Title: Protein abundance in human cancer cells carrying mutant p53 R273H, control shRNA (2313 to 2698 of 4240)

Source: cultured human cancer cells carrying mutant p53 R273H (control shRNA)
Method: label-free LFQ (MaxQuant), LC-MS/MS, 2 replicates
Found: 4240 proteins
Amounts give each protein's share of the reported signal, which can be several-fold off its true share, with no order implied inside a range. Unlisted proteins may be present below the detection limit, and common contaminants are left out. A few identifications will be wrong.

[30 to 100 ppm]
gene name	accession
ARL3	P36405
ATP6AP2	O75787
BCL2L13	Q9BXK5
BPNT1	O95861
COIL	P38432
CUL4A	Q13619
CUL5	Q93034
DERL1	Q9BUN8
DHX32	Q7L7V1
EIF2B2	P49770
EPS8	Q12929
IMP3	Q9NV31
ITPRID2	P28290
LACTB	P83111
LCLAT1	Q6UWP7
MOV10	Q9HCE1
MRPL23	Q16540
MRRF	Q96E11
NEDD8	Q15843
NUP43	Q8NFH3
PDAP1	Q13442
POLR1B	Q9H9Y6
POLR2I	P36954
PRPF38A	Q8NAV1
RAB3GAP1	Q15042
RBBP5	Q15291
RNF2	Q99496
RPF1	Q9H9Y2
RPP40	O75818
RRP8	O43159
SMARCD1	Q96GM5
SPTLC2	O15270
TMEM126A	Q9H061
TMOD3	Q9NYL9
TNS3	Q68CZ2
TOLLIP	Q9H0E2
UBE2K	P61086
WTAP	Q15007
YES1	P07947

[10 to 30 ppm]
gene	protein id
ABCB7	O75027
ABCF3	Q9NUQ8
ACO1	P21399
ADAM9	Q13443
ADI1	Q9BV57
AFF4	Q9UHB7
AGFG1	P52594
AKAP1	Q92667
ALDH1A3	P47895
ALDH4A1	P30038
ALKBH5	Q6P6C2
ANKRD35	Q8N283
ANO6	Q4KMQ2
APOL2	Q9BQE5
APOO	Q9BUR5
ARF6	P62330
ARFIP2	P53365
ARHGAP29	Q52LW3
ARHGEF1	Q92888
ARL8B	Q9NVJ2
ARMCX3	Q9UH62
ASAH1	Q13510
ATF1/CREB1	P18846
ATOX1	O00244
ATP13A1	Q9HD20
ATP6V1E1	P36543
ATP6V1F	Q16864
ATP6V1H	Q9UI12
ATXN2	Q99700
AURKA	O14965
BACC1	Q8IXM2
BAZ2A	Q9UIF9
BCAT2	O15382
BCKDHA	P12694
BCKDK	O14874
BOLA3	Q53S33
BPNT2	Q9NX62
BTAF1	O14981
C2orf49	Q9BVC5
C8orf33	Q9H7E9
C8orf82	Q6P1X6
C9orf78	Q9NZ63
CA8	P35219
CARHSP1	Q9Y2V2
CCDC124	Q96CT7
CCDC50	Q8IVM0
CCDC51	Q96ER9
CCDC6	Q16204
CD2AP	Q9Y5K6
CDC27	P30260
CDCA8	Q53HL2
CDK2AP1/CDK2AP2	O14519
CHAF1A	Q13111
CHCHD5	Q9BSY4
CHD1L	Q86WJ1
CISD2	Q8N5K1
CIT	O14578
CKS1B	P61024
CMC1	Q7Z7K0
CMSS1	Q9BQ75
CMTR1	Q8N1G2
COASY	Q13057
COX7A2L	O14548
CRAT	P43155
CRLF3	Q8IUI8
CRNKL1	Q9BZJ0
CSNK1A1/CSNK1A1L	P48729
CWC27	Q6UX04
CYB5R2	Q6BCY4
CYP20A1	Q6UW02
CYP51A1	Q16850
DAGLB	Q8NCG7
DCUN1D1	Q96GG9
DDX49	Q9Y6V7
DENR	O43583
DHODH	Q02127
DHX8	Q14562
DNAJA4	Q8WW22
DNM2	P50570
DPF2	Q92785
DSC2	Q02487
DYNLRB1/DYNLRB2	Q9NP97
EHD2	Q9NZN4
EIF2B4	Q9UI10
EIF2B5	Q13144
EMC3	Q9P0I2
EPDR1	Q9UM22
ERCC4	Q92889
ERGIC3	Q9Y282
ESPL1	Q14674
ETFDH	Q16134
EVPL	Q92817
EXOSC1	Q9Y3B2
EXOSC9	Q06265
FAM169A	Q9Y6X4
FAM98A	Q8NCA5
FCF1	Q9Y324
FECH	P22830
FIP1L1	Q6UN15
FKBP5	Q13451
FLYWCH2	Q96CP2
FMNL2	Q96PY5
FTH1	P02794
GALNS	P34059
GBE1	Q04446
GDF15	Q99988
GFUS	Q13630
GGCT	O75223
GGCX	P38435
GLG1	Q92896
GNA13	Q14344
GTF2B	Q00403
GTF3C2	Q8WUA4
GTF3C4	Q9UKN8
HAX1	O00165
HIGD1A	Q9Y241
HMGN3	Q15651
IBA57	Q5T440
IGBP1	P78318
ISYNA1	Q9NPH2
KIDINS220	Q9ULH0
KIF2A	O00139
KIFBP	Q96EK5
L1CAM	P32004
L2HGDH	Q9H9P8
LAMTOR2	Q9Y2Q5
LAMTOR5	O43504
LIG1	P18858
LMAN2L	Q9H0V9
LPGAT1	Q92604
LPP	Q93052
LSM12	Q3MHD2
LSM14A	Q8ND56
LSM3	P62310
LXN	Q9BS40
LYN	P07948
LZIC	Q8WZA0
MAD1L1	Q9Y6D9
MAGED2	Q9UNF1
MAP2K3	P46734
MARCHF5	Q9NX47
MAVS	Q7Z434
MAZ	P56270
MBD3	O95983
MCAM	P43121
MCAT	Q8IVS2
MCU	Q8NE86
MECR	Q9BV79
MEPCE	Q7L2J0
MFF	Q9GZY8
MIA2	Q96PC5
MICAL2	O94851
MISP	Q8IVT2
MLF2	Q15773
MMS19	Q96T76
MOB1A/MOB1B	Q9H8S9
MORF4L1	Q9UBU8
MORF4L2	Q15014
MRPL14	Q6P1L8
MRPL16	Q9NX20
MRPL18	Q9H0U6
MRPL30	Q8TCC3
MRPL43	Q8N983
MRPL50	Q8N5N7
MRPL55	Q7Z7F7
MRPS10	P82664
MRPS11	P82912
MRPS14	O60783
MRPS33	Q9Y291
MTA3	Q9BTC8
MVP	Q14764
MXRA5	Q9NR99
MYCBP	Q99417
MYPN	Q86TC9
NADK2	Q4G0N4
NAGK	Q9UJ70
NBAS	A2RRP1
NCBP2	P52298
NCKAP1	Q9Y2A7
NDC1	Q9BTX1
NDE1	Q9NXR1
NDUFA3	O95167
NDUFA7	O95182
NDUFAF3	Q9BU61
NDUFB6	O95139
NDUFV2	P19404
NELFE	P18615
NEU1	Q99519
NHERF2	Q15599
NKAP/NKAPL	Q8N5F7
NMNAT1	Q9HAN9
NOP9	Q86U38
NOSIP	Q9Y314
NSRP1	Q9H0G5
NUSAP1	Q9BXS6
ODR4	Q5SWX8
OGFOD1	Q8N543
ORC2	Q13416
OSTM1	Q86WC4
OXA1L	Q15070
PAFAH1B3	Q15102
PAIP1	Q9H074
PC	P11498
PCBD1	P61457
PDCD10	Q9BUL8
PDCD2L	Q9BRP1
PDCL3	Q9H2J4
PELO	Q9BRX2
PEX11B	O96011
PFDN1	O60925
PFDN6	O15212
PGP	A6NDG6
PHAX	Q9H814
PIGT	Q969N2
PIN4	Q9Y237
PKN2	Q16513
PLXNA1	Q9UIW2
PLXNB2	O15031
PMM2	O15305
POGLUT1	Q8NBL1
POLD2	P49005
POLE	Q07864
POLR1D	P0DPB6
PPHLN1	Q8NEY8
PPP1CC	P36873
PPP1R18	Q6NYC8
PPP2R1B	P30154
PPP2R5D	Q14738
PPP4C	P60510
PPP5C	P53041
PPP6C	O00743
PPP6R3	Q5H9R7
PREP	P48147
PRKAA1	Q13131
PRKCI	P41743
PRPSAP1	Q14558
PSMD9	O00233
PTDSS1	P48651
PTP4A2	Q12974
PTPA	Q15257
PUM1	Q14671
PUS7	Q96PZ0
QRSL1	Q9H0R6
QTRT1	Q9BXR0
RAB23	Q9ULC3
RAB31	Q13636
RAB34	Q9BZG1
RAB3GAP2	Q9H2M9
RAP2B	P61225
RARS2	Q5T160
RBMS1/RBMS2/RBMS3	P29558
RBMX2	Q9Y388
RBX1	P62877
RCL1	Q9Y2P8
RCOR1	Q9UKL0
REEP3	Q6NUK4
RELA	Q04206
REXO2	Q9Y3B8
REXO4	Q9GZR2
RFC1	P35251
RHEB	Q15382
RHPN2	Q8IUC4
RIC8A	Q9NPQ8
RP2	O75695
RPRD2	Q5VT52
RPS6KA1	Q15418
SAP30BP	Q9UHR5
SBNO1	A3KN83
SCAF11	Q99590
SCAF8	Q9UPN6
SDAD1	Q9NVU7
SELENOS	Q9BQE4
SELENOT	P62341
SENP3	Q9H4L4
SH3BP4	Q9P0V3
SH3KBP1	Q96B97
SIRT1	Q96EB6
SLC25A4	P12235
SLC30A1	Q9Y6M5
SLC35B2	Q8TB61
SLC35F2	Q8IXU6
SMAD3	P84022
SMARCB1	Q12824
SMARCD2	Q92925
SNX5	Q9Y5X3
SNX6	Q9UNH7
SORD	Q00796
SPG21	Q9NZD8
SPRY4	Q9C004
SPRYD7	Q5W111
SRP19	P09132
STEAP3	Q658P3
STRN	O43815
STRN3	Q13033
STX5	Q13190
STX6	O43752
STXBP1	P61764
STXBP3	O00186
SYNGR2	O43760
SYPL1	Q16563
SYTL2	Q9HCH5
TAP1	Q03518
TAP2	Q03519
TAPBP	O15533
TATDN1	Q6P1N9
TBCE	Q15813
TMA7/TMA7B	Q9Y2S6
TMED4	Q7Z7H5
TMEM87A	Q8NBN3
TMLHE	Q9NVH6
TMTC3	Q6ZXV5
TOM1	O60784
TOMM6	Q96B49
TOX4	O94842
TP53RK	Q96S44
TPBG	Q13641
TRIM33	Q9UPN9
TRRAP	Q9Y4A5
TRUB1	Q8WWH5
TST	Q16762
TXN2	Q99757
TYMS	P04818
UACA	Q9BZF9
UBA5	Q9GZZ9
UBASH3B	Q8TF42
UBE2D2/UBE2D3	P62837
UBXN1	Q04323
UFC1	Q9Y3C8
UNC45A	Q9H3U1
UPF3B	Q9BZI7
UQCC1	Q9NVA1
UQCC2	Q9BRT2
UQCR10	Q9UDW1
URB1	O60287
URB2	Q14146
UROD	P06132
USP48	Q86UV5
VIRMA	Q69YN4
VMP1	Q96GC9
VPS26B	Q4G0F5
WASHC2A/WASHC2C	Q641Q2
WDR4	P57081
WDR55	Q9H6Y2
XPNPEP1	Q9NQW7
XPOT	O43592
ZNF280C	Q8ND82
ZPR1	O75312